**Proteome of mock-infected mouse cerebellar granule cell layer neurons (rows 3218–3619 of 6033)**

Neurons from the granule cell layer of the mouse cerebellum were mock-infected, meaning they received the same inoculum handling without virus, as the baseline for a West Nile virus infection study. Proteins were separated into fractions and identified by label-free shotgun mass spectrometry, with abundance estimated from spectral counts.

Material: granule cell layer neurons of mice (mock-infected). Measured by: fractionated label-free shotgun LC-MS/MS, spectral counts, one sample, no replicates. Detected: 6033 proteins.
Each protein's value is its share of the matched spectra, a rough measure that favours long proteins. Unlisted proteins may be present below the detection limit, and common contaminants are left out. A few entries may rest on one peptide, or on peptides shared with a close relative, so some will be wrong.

Rank	Gene name	Share (ppm)
3218	Cog6	56
3219	Usp3	56
3220	Shtn1	56
3221	Rpl22l1	56
3222	Eno3	56
3223	Nhsl1	56
3224	Acap2	56
3225	Setd3	56
3226	Grhpr	56
3227	Brk1	56
3228	Dyrk1a	56
3229	Polr2h	56
3230	Thoc3	56
3231	Odf2	56
3232	Gopc	56
3233	Grm4	56
3234	Sec63	56
3235	Slc25a20	56
3236	Hepacam	56
3237	Nt5c3b	56
3238	Rdh14	56
3239	Anxa3	56
3240	Tfcp2	56
3241	Tnc	56
3242	Znf536	56
3243	Pde10a	56
3244	Emsy	56
3245	Ebf1/Ebf2/Ebf3	56
3246	Eif4e	56
3247	Apbb1	56
3248	Sncb	56
3249	Pld3	56
3250	Slc17a6	56
3251	Mrpl15	56
3252	Eif2b1	56
3253	Rogdi	56
3254	Pitpnc1	56
3255	Hmgn3	56
3256	Keap1	56
3257	Glrx5	56
3258	Rims2	56
3259	C3	56
3260	Phc2	51
3261	Mcoln1	51
3262	Cntnap1	51
3263	Ubp1	51
3264	Cbx4	51
3265	Gys1	51
3266	Gamt	51
3267	Rsbn1	51
3268	Srpk1	51
3269	Inppl1	51
3270	Stxbp3	51
3271	Fam50a	51
3272	Paip1	51
3273	Bola2	51
3274	Ttc1	51
3275	Pla2g7	51
3276	Stx18	51
3277	Grn	51
3278	Taf5	51
3279	Tspan7	51
3280	Ncor2	51
3281	Me3	51
3282	Adam9	51
3283	Phlpp1	51
3284	Sec61b	51
3285	Eloa	51
3286	Mpc2	51
3287	Ero1a	51
3288	Iqsec2	51
3289	Anks1b	51
3290	Dffa	51
3291	Ncoa2	51
3292	Mtmr2	51
3293	Tubb1	51
3294	Anapc7	51
3295	Wdr43	51
3296	Sh2b1	51
3297	Xkr7	51
3298	Ptpn6	51
3299	Thap12	51
3300	Rufy1	51
3301	Alyref2	51
3302	Igf2bp2	51
3303	Pwp1	51
3304	Samd14	51
3305	Stk4	51
3306	Atg4b	51
3307	Scrib	51
3308	Blvra	51
3309	Arih2	51
3310	Gsdme	51
3311	Csrp1	51
3312	Tenm2	51
3313	Pald1	51
3314	Eipr1	51
3315	Q80X32	51
3316	Ndufc2	51
3317	Jmjd6	51
3318	Gale	51
3319	Tubgcp3	51
3320	Mcf2l	51
3321	Tmtc3	51
3322	Grid2	51
3323	Ggps1	51
3324	Tap1	51
3325	Ank1	51
3326	Alad	51
3327	Epn2	51
3328	Pmm2	51
3329	Kcnk1	51
3330	Lnpk	51
3331	Chmp2a	51
3332	Tex10	51
3333	Zbtb14	51
3334	Mtr	51
3335	Cpeb2/Cpeb3/Cpeb4	51
3336	Reps1	51
3337	Tdrd7	51
3338	Znf22	51
3339	Rbm28	51
3340	Psmf1	51
3341	Coq9	51
3342	Rbm12b1/Rbm12b2	51
3343	Plekho2	51
3344	Panx1	51
3345	Tmsb10	51
3346	Galk2	51
3347	Nr2c2	51
3348	Isoc1	51
3349	Uros	51
3350	Dtx3	51
3351	Rab12	51
3352	Nudcd1	51
3353	Nrf1	51
3354	Nptxr	51
3355	Nipsnap3b	51
3356	Pdk1	51
3357	Tbc1d10a	51
3358	Cbr3	51
3359	Ttc28	51
3360	Utp18	51
3361	Snap23	51
3362	Pum3	51
3363	Nit1	51
3364	St18	51
3365	Mapk14	51
3366	Smarcal1	51
3367	Drosha	51
3368	Slirp	51
3369	Ddx47	51
3370	Slmap	51
3371	Shoc2	51
3372	Gtf2e2	51
3373	Acss1	51
3374	Exosc1	51
3375	Znf830	51
3376	Suds3	51
3377	Zer1	51
3378	Bri3bp	51
3379	Thyn1	51
3380	Mnat1	51
3381	Chp1	51
3382	Ddx54	51
3383	Plat	51
3384	Dusp3	51
3385	Irf2bp2	51
3386	Mrpl13	51
3387	Man2a1	51
3388	Pelp1	51
3389	Zyg11b	51
3390	Map3k7	51
3391	Usp30	51
3392	Telo2	51
3393	Hmgcs2	51
3394	Ctsz	51
3395	Commd3	51
3396	Ublcp1	51
3397	Mettl14	51
3398	Vps13a	51
3399	Cstb	51
3400	Ldb1	51
3401	Ajm1	51
3402	Mdp1	51
3403	Actr8	51
3404	Med14	51
3405	Mturn	51
3406	Vamp4	51
3407	Mtmr9	51
3408	Rfk	51
3409	Vps4a	51
3410	Eef1akmt1	51
3411	Ndufa2	51
3412	Mrpl2	51
3413	Fyttd1	51
3414	Angel2	51
3415	Ppp1cc	51
3416	Ferry3	46
3417	Gpatch8	46
3418	Mmab	46
3419	Hsd17b7	46
3420	Rab22a	46
3421	Rbm45	46
3422	Med23	46
3423	Hypk	46
3424	Gramd4	46
3425	Glcci1	46
3426	Dctn6	46
3427	Usp8	46
3428	Exosc5	46
3429	Vezt	46
3430	Pigk	46
3431	Clybl	46
3432	Gstm2	46
3433	Mrpl40	46
3434	Mrpl22	46
3435	Zic5	46
3436	Fntb	46
3437	Gpatch1	46
3438	Cdk4	46
3439	Sap30bp	46
3440	Hspa12a	46
3441	Slc39a7	46
3442	Tprkb	46
3443	Mtx1	46
3444	Srp14	46
3445	Smg9	46
3446	Mavs	46
3447	Lrrfip2	46
3448	Mapkbp1	46
3449	Itch/Wwp1	46
3450	Hecw2	46
3451	Ggh	46
3452	Gprasp2	46
3453	Rbpj	46
3454	Foxo3	46
3455	Cryl1	46
3456	Slu7	46
3457	Tbc1d9	46
3458	Pgrmc2	46
3459	Slc44a2	46
3460	Tars2	46
3461	Vps8	46
3462	Tbl1x	46
3463	Cdk2ap1	46
3464	Hexim1	46
3465	Thra	46
3466	Mre11	46
3467	Gclm	46
3468	Scly	46
3469	Lrch2	46
3470	Mix23	46
3471	Frrs1l	46
3472	Washc1	46
3473	Cryzl2	46
3474	Ostf1	46
3475	Mmaa	46
3476	Prmt7	46
3477	Ercc4	46
3478	Atp5mg	46
3479	Cbr4	46
3480	Khdc4	46
3481	Cyp46a1	46
3482	Nol9	46
3483	Lrp8	46
3484	Pitpnm1	46
3485	Psmg1	46
3486	Lman2l	46
3487	Mical1	46
3488	Zmpste24	46
3489	Tuba4a	46
3490	Limk1	46
3491	Ercc3	46
3492	Zfyve28	46
3493	Isy1	46
3494	Ltn1	46
3495	Rspry1	46
3496	Faim	46
3497	Mrpl24	46
3498	Sh3gl3	46
3499	Rab2b	46
3500	Gnpnat1	46
3501	Hacl1	46
3502	Ppm1f	46
3503	Lsm3	46
3504	Srek1	46
3505	Smg7	46
3506	Fbxo11	46
3507	Mgst3	46
3508	Timm22	46
3509	Mtmr7	46
3510	Uhrf2	46
3511	Ubl5	46
3512	Polr3c	46
3513	Abhd4	46
3514	Znf771	46
3515	Sh3bp4	46
3516	Snf8	46
3517	Cnot7	46
3518	Ccdc51	46
3519	Hs1bp3	46
3520	Ubxn2b	46
3521	Trp53i11	46
3522	Dhodh	46
3523	Grk6	46
3524	Tbl3	46
3525	Aaas	46
3526	Tbc1d12	46
3527	Sf3b4	46
3528	Pcyt2	46
3529	Nacc1	46
3530	Mcl1	46
3531	Pik3c3	46
3532	Ncaph	46
3533	Coil	46
3534	Erap1	46
3535	Bcar1	46
3536	Camkk1	46
3537	Pip4k2a	46
3538	Tollip	46
3539	Gabbr2	46
3540	Klhl11	46
3541	Capg	46
3542	Fmo1	46
3543	Rimoc1	46
3544	Gm2a	46
3545	Pdk3	46
3546	Snx29	46
3547	Nyap2	46
3548	Ndufa3	46
3549	Kdm5c	46
3550	Pakap	46
3551	Znf579	46
3552	Ptprr	46
3553	Oxsm	46
3554	Ash1l	46
3555	Nsrp1	46
3556	Bccip	46
3557	Dguok	46
3558	Abhd10	46
3559	Acbd6	46
3560	Macrod2	46
3561	Gusb	46
3562	Aldh1b1	46
3563	Epdr1	46
3564	Dlg1	46
3565	Nhp2	46
3566	Dennd5a	46
3567	Armcx2	46
3568	Cnksr2	46
3569	Arfgap3	46
3570	Pxn	46
3571	Tma7	46
3572	Plcb3	46
3573	Aatf	46
3574	Myorg	46
3575	Gar1	46
3576	Chmp1b1/Chmp1b2	46
3577	Palld	46
3578	Mtpap	46
3579	Ccdc91	46
3580	P3h1	46
3581	Cdk1	46
3582	Foxk2	46
3583	Wdr4	46
3584	Sec14l2	46
3585	Slc25a46	46
3586	Glb1	46
3587	Cap2	46
3588	Cdkal1	46
3589	Prkdc	46
3590	Nkrf	46
3591	Chd9	46
3592	Efr3b	46
3593	Amz2	46
3594	Bclaf3	46
3595	Cacnb3	46
3596	Spryd4	46
3597	Rgs7	46
3598	Pi4k2a	46
3599	Exosc7	46
3600	Vps29	46
3601	Med15	46
3602	Ssr3	46
3603	Insr	46
3604	Tusc3	46
3605	Pdia5	46
3606	Ddx20	46
3607	Eed	46
3608	Adcy9	46
3609	Rexo2	46
3610	Bicral	42
3611	Smad4	42
3612	Ipo8	42
3613	Lsamp	42
3614	Fam234b	42
3615	Atp6ap1	42
3616	Kctd5	42
3617	Spryd7	42
3618	Carmil3	42
3619	Mb21d2	42